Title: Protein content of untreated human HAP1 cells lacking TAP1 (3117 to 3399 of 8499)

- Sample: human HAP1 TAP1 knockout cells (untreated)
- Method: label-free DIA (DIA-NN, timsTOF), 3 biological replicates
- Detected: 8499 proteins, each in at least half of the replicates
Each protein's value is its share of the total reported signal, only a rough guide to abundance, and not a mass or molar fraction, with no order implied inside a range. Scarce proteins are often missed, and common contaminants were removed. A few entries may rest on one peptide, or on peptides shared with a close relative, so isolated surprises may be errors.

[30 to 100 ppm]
gene_name	protein
AAMDC	Mth938 domain-containing protein
ABRAXAS2	BRISC complex subunit Abraxas 2
ACP2	Lysosomal acid phosphatase
ACTR10	Actin-related protein 10
ACTR5	Actin-related protein 5
ADAM10	Disintegrin and metalloproteinase domain-containing protein 10
ADO	2-aminoethanethiol dioxygenase
AFG2B	ATPase family gene 2 protein homolog B
AGPAT1	1-acyl-sn-glycerol-3-phosphate acyltransferase alpha
AGTRAP	Type-1 angiotensin II receptor-associated protein
AKAP1	A-kinase anchor protein 1, mitochondrial
AKAP8L	A-kinase anchor protein 8-like
ALDH1A2	Retinal dehydrogenase 2
ALG5	Dolichyl-phosphate beta-glucosyltransferase
ALG8	Dolichyl pyrophosphate Glc1Man9GlcNAc2 alpha-1,3-glucosyltransferase
ANKFY1	Rabankyrin-5
ANKLE2	Ankyrin repeat and LEM domain-containing protein 2
ANXA1	Annexin A1
AP1G2	AP-1 complex subunit gamma-like 2
AP1S2	AP-1 complex subunit sigma-2
AP3S1	AP-3 complex subunit sigma-1
APC	Adenomatous polyposis coli protein
APPL2	DCC-interacting protein 13-beta
ARHGAP17	Rho GTPase-activating protein 17
ARIH1	E3 ubiquitin-protein ligase ARIH1
ASCC1	Activating signal cointegrator 1 complex subunit 1
ATG16L1	Autophagy-related protein 16-1
ATP5F1E/ATP5F1EP2	ATP synthase F(1) complex subunit epsilon, mitochondrial
BCAR1	Breast cancer anti-estrogen resistance protein 1
BCKDHA	2-oxoisovalerate dehydrogenase subunit alpha, mitochondrial
BICD2	Protein bicaudal D homolog 2
BOD1L1	Biorientation of chromosomes in cell division protein 1-like 1
BRD1	Bromodomain-containing protein 1
C15orf39	Uncharacterized protein C15orf39
C15orf61	Uncharacterized protein C15orf61
C17orf75	Protein Njmu-R1
C2orf49	Ashwin
CACNA2D2	Voltage-dependent calcium channel subunit alpha-2/delta-2
CARNMT1	Carnosine N-methyltransferase
CARS2	Probable cysteine--tRNA ligase, mitochondrial
CCDC50	Coiled-coil domain-containing protein 50
CCDC51	Mitochondrial potassium channel
CCDC59	Thyroid transcription factor 1-associated protein 26
CCNH	Cyclin-H
CCS	Copper chaperone for superoxide dismutase
CDC42BPB	Serine/threonine-protein kinase MRCK beta
CDK6	Cyclin-dependent kinase 6
CDKN1B	Cyclin-dependent kinase inhibitor 1B
CENPE	Centromere-associated protein E
CEP170	Centrosomal protein of 170 kDa
CEP290	Centrosomal protein of 290 kDa
CHM	Rab proteins geranylgeranyltransferase component A 1
CHMP2A	Charged multivesicular body protein 2a
CHMP7	Charged multivesicular body protein 7
CHTF18	Chromosome transmission fidelity protein 18 homolog
CLSPN	Claspin
CMSS1	Protein CMSS1
COA6	Cytochrome c oxidase assembly factor 6 homolog
COG7	Conserved oligomeric Golgi complex subunit 7
COPS7B	COP9 signalosome complex subunit 7b
CPNE7	Copine-7
CSNK1D	Casein kinase I isoform delta
CSNK1G3	Casein kinase I isoform gamma-3
CTDSPL2	CTD small phosphatase-like protein 2
CTSC	Dipeptidyl peptidase 1
CWC22	Pre-mRNA-splicing factor CWC22 homolog
CXXC1	CXXC-type zinc finger protein 1
DBR1	Lariat debranching enzyme
DCAKD	Dephospho-CoA kinase domain-containing protein
DDI2	Protein DDI1 homolog 2
DDX28	Probable ATP-dependent RNA helicase DDX28
DHX33	ATP-dependent RNA helicase DHX33
DNAJC3	DnaJ homolog subfamily C member 3
DTL	Denticleless protein homolog
DVL2	Segment polarity protein dishevelled homolog DVL-2
EDEM3	ER degradation-enhancing alpha-mannosidase-like protein 3
EHMT1	Histone-lysine N-methyltransferase EHMT1
EHMT2	Histone-lysine N-methyltransferase EHMT2
EIF1	Eukaryotic translation initiation factor 1
ELMOD2	ELMO domain-containing protein 2
ENDOG	Endonuclease G, mitochondrial
EPS15	Epidermal growth factor receptor substrate 15
ERGIC2	Endoplasmic reticulum-Golgi intermediate compartment protein 2
ERI1	3'-5' exoribonuclease 1
EXOC4	Exocyst complex component 4
FADS1	Acyl-CoA (8-3)-desaturase
FAHD1	Oxaloacetate tautomerase FAHD1, mitochondrial
FAM98A	Protein FAM98A
FCF1	rRNA-processing protein FCF1 homolog
FDX1	Adrenodoxin, mitochondrial
FKBPL	FK506-binding protein-like
FNTA	Protein farnesyltransferase/geranylgeranyltransferase type-1 subunit alpha
GAS2L1	GAS2-like protein 1
GATC	Glutamyl-tRNA(Gln) amidotransferase subunit C, mitochondrial
GCA	Grancalcin
GGA2	ADP-ribosylation factor-binding protein GGA2
GLE1	mRNA export factor GLE1
GNAO1	Guanine nucleotide-binding protein G(o) subunit alpha
GNL3L	Guanine nucleotide-binding protein-like 3-like protein
GOSR1	Golgi SNAP receptor complex member 1
GSK3A	Glycogen synthase kinase-3 alpha
GSTA4	Glutathione S-transferase A4
GTF2A2	Transcription initiation factor IIA subunit 2
GTF2B	Transcription initiation factor IIB
GUF1	Translation factor GUF1, mitochondrial
HECTD3	E3 ubiquitin-protein ligase HECTD3
HIRIP3	HIRA-interacting protein 3
HMBS	Porphobilinogen deaminase
ICMT	Protein-S-isoprenylcysteine O-methyltransferase
IQGAP2	Ras GTPase-activating-like protein IQGAP2
ITGA6	Integrin alpha-6
ITGAV	Integrin alpha-V
KATNB1	Katanin p80 WD40 repeat-containing subunit B1
KDM2A	Lysine-specific demethylase 2A
KIAA1143	Uncharacterized protein KIAA1143
KIF18B	Kinesin-like protein KIF18B
KIF1B	Kinesin-like protein KIF1B
KIF20B	Kinesin-like protein KIF20B
KIF3A	Kinesin-like protein KIF3A
LAMTOR4	Ragulator complex protein LAMTOR4
LTN1	E3 ubiquitin-protein ligase listerin
LYRM7	Complex III assembly factor LYRM7
LZTFL1	Leucine zipper transcription factor-like protein 1
MAD1L1	Mitotic spindle assembly checkpoint protein MAD1
MAP1A	Microtubule-associated protein 1A
MARS2	Methionine--tRNA ligase, mitochondrial
MBOAT7	Membrane-bound acylglycerophosphatidylinositol O-acyltransferase MBOAT7
MCU	Calcium uniporter protein, mitochondrial
MED16	Mediator of RNA polymerase II transcription subunit 16
METAP2	Methionine aminopeptidase 2
METTL16	RNA N(6)-adenosine-methyltransferase METTL16
METTL5	rRNA N(6)-adenosine-methyltransferase METTL5
MOCS2	Molybdopterin synthase sulfur carrier subunit
MORF4L1	Mortality factor 4-like protein 1
MPC2	Mitochondrial pyruvate carrier 2
MRPL1	Large ribosomal subunit protein uL1m
MRPL2	Large ribosomal subunit protein uL2m
MRPL3	Large ribosomal subunit protein uL3m
MRPL38	Large ribosomal subunit protein mL38
MRPL50	Large ribosomal subunit protein mL50
MSH3	DNA mismatch repair protein Msh3
MT-ATP6	ATP synthase F(0) complex subunit a
MTHFS	5-formyltetrahydrofolate cyclo-ligase
MTOR	Serine/threonine-protein kinase mTOR
MYCBP2	E3 ubiquitin-protein ligase MYCBP2
MYO10	Unconventional myosin-X
MYT1L	Myelin transcription factor 1-like protein
NAF1	H/ACA ribonucleoprotein complex non-core subunit NAF1
NAGA	Alpha-N-acetylgalactosaminidase
NAP1L5	Nucleosome assembly protein 1-like 5
NCAPD3	Condensin-2 complex subunit D3
NCBP2	Nuclear cap-binding protein subunit 2
NDC1	Nucleoporin NDC1
NDRG2	Protein NDRG2
NDUFA12	NADH dehydrogenase [ubiquinone] 1 alpha subcomplex subunit 12
NDUFB8	NADH dehydrogenase [ubiquinone] 1 beta subcomplex subunit 8, mitochondrial
NDUFS5	NADH dehydrogenase [ubiquinone] iron-sulfur protein 5
NECTIN2	Nectin-2
NEDD4L	E3 ubiquitin-protein ligase NEDD4-like
NELFB	Negative elongation factor B
NELFE	Negative elongation factor E
NGLY1	Peptide-N(4)-(N-acetyl-beta-glucosaminyl)asparagine amidase
NRM	Nurim
NUDT16	U8 snoRNA-decapping enzyme
NUDT3	Diphosphoinositol polyphosphate phosphohydrolase 1
OBSL1	Obscurin-like protein 1
OR4K3	Olfactory receptor 4K3
ORC3	Origin recognition complex subunit 3
ORC5	Origin recognition complex subunit 5
PAXX	Protein PAXX
PC	Pyruvate carboxylase, mitochondrial
PCIF1	mRNA (2'-O-methyladenosine-N(6)-)-methyltransferase
PDCD2	Programmed cell death protein 2
PDCD2L	Programmed cell death protein 2-like
PDLIM7	PDZ and LIM domain protein 7
PIGK	GPI-anchor transamidase
PIGU	GPI-anchor transamidase component PIGU
PIP5K1A	Phosphatidylinositol 4-phosphate 5-kinase type-1 alpha
PLCL2	Inactive phospholipase C-like protein 2
PLGRKT	Plasminogen receptor (KT)
PLS1	Plastin-1
PLXNB2	Plexin-B2
PMF1	Polyamine-modulated factor 1
POGLUT2	Protein O-glucosyltransferase 2
POLG	DNA polymerase subunit gamma-1
POLR3A	DNA-directed RNA polymerase III subunit RPC1
PPIC	Peptidyl-prolyl cis-trans isomerase C
PPOX	Protoporphyrinogen oxidase
PPP2R5C	Serine/threonine-protein phosphatase 2A 56 kDa regulatory subunit gamma isoform
PPP4R2	Serine/threonine-protein phosphatase 4 regulatory subunit 2
PPWD1	Peptidylprolyl isomerase domain and WD repeat-containing protein 1
PRPF39	Pre-mRNA-processing factor 39
PRR36	Proline-rich protein 36
PRTFDC1	Phosphoribosyltransferase domain-containing protein 1
PTCD1	Pentatricopeptide repeat-containing protein 1, mitochondrial
PTGES2	Prostaglandin E synthase 2
QSOX2	Sulfhydryl oxidase 2
RAB23	Ras-related protein Rab-23
RBM42	RNA-binding protein 42
RBM6	RNA-binding protein 6
RBPMS2	RNA-binding protein with multiple splicing 2
RELA	Transcription factor p65
REXO2	Oligoribonuclease, mitochondrial
RGPD4	RanBP2-like and GRIP domain-containing protein 4
RNF114	E3 ubiquitin-protein ligase RNF114
RNF126	E3 ubiquitin-protein ligase RNF126
RNF7	RING-box protein 2
RNGTT	mRNA-capping enzyme
RPP38	Ribonuclease P protein subunit p38
RPTOR	Regulatory-associated protein of mTOR
RSL24D1	Probable ribosome biogenesis protein RLP24
RWDD4	RWD domain-containing protein 4
S100A13	Protein S100-A13
SCAMP3	Secretory carrier-associated membrane protein 3
SCML2	Sex comb on midleg-like protein 2
SEC61G	Protein transport protein Sec61 subunit gamma
SETD7	Histone-lysine N-methyltransferase SETD7
SGPL1	Sphingosine-1-phosphate lyase 1
SIGMAR1	Sigma non-opioid intracellular receptor 1
SLC37A4	Glucose-6-phosphate exchanger SLC37A4
SLC39A14	Metal cation symporter ZIP14
SLC5A6	Sodium-dependent multivitamin transporter
SMARCAD1	SWI/SNF-related matrix-associated actin-dependent regulator of chromatin subfamily A containing DEAD/H box 1
SMYD3	Histone-lysine N-methyltransferase SMYD3
SPRYD4	SPRY domain-containing protein 4
SPTY2D1	Protein SPT2 homolog
SRPK2	SRSF protein kinase 2
STX17	Syntaxin-17
SUFU	Suppressor of fused homolog
SUGP1	SURP and G-patch domain-containing protein 1
SURF6	Surfeit locus protein 6
SYNJ2BP	Synaptojanin-2-binding protein
TAB1	TGF-beta-activated kinase 1 and MAP3K7-binding protein 1
TACC1	Transforming acidic coiled-coil-containing protein 1
TARBP2	RISC-loading complex subunit TARBP2
TASOR	Protein TASOR
TASOR2	Protein TASOR 2
TATDN1	Deoxyribonuclease TATDN1
TCEAL4	Transcription elongation factor A protein-like 4
TCHH	Trichohyalin
TDRD3	Tudor domain-containing protein 3
TES	Testin
TGFB1	Transforming growth factor beta-1 proprotein
THEM6	Protein THEM6
TIGAR	Fructose-2,6-bisphosphatase TIGAR
TIMM21	Mitochondrial import inner membrane translocase subunit Tim21
TLK2	Serine/threonine-protein kinase tousled-like 2
TMEM106B	Transmembrane protein 106B
TMEM11	Transmembrane protein 11, mitochondrial
TMTC3	Protein O-mannosyl-transferase TMTC3
TOMM6	Mitochondrial import receptor subunit TOM6 homolog
TOPBP1	DNA topoisomerase 2-binding protein 1
TP53I3	Quinone oxidoreductase PIG3
TP53RK	EKC/KEOPS complex subunit TP53RK
TRIM22	E3 ubiquitin-protein ligase TRIM22
TRMT6	tRNA (adenine(58)-N(1))-methyltransferase non-catalytic subunit TRM6
TSSC4	U5 small nuclear ribonucleoprotein TSSC4
TTF2	Transcription termination factor 2
TTK	Dual specificity protein kinase TTK
TUBGCP2	Gamma-tubulin complex component 2
UBAP2	Ubiquitin-associated protein 2
UBE4A	Ubiquitin conjugation factor E4 A
USP46	Ubiquitin carboxyl-terminal hydrolase 46
UTP25	U3 small nucleolar RNA-associated protein 25 homolog
UTRN	Utrophin
VPS39	Vam6/Vps39-like protein
VPS45	Vacuolar protein sorting-associated protein 45
VPS50	Syndetin
VPS51	Vacuolar protein sorting-associated protein 51 homolog
WASHC4	WASH complex subunit 4
WDR37	WD repeat-containing protein 37
WDR44	WD repeat-containing protein 44
WLS	Protein wntless homolog
WRAP53	Telomerase Cajal body protein 1
XRCC4	DNA repair protein XRCC4
ZC3H7B	Zinc finger CCCH domain-containing protein 7B
ZC3HAV1L	Zinc finger CCCH-type antiviral protein 1-like
ZFC3H1	Zinc finger C3H1 domain-containing protein
ZMYM2	Zinc finger MYM-type protein 2
ZNF185	Zinc finger protein 185
ZNF195	Zinc finger protein 195
ZNF318	Zinc finger protein 318
ZNF687	Zinc finger protein 687